XP_020955819 (thioredoxin domain-containing protein 5) in Sus scrofa

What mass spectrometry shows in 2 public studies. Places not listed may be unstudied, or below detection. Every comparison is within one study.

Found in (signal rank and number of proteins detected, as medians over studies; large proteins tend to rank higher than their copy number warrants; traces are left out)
adenohypophysis: no. 360 of 2600 (1 study)
liver: no. 320 of 1500 (1 study)

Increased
GHR knockout vs wild type, in adenohypophysis of 6-month-old pigs: 1.7× (n=4)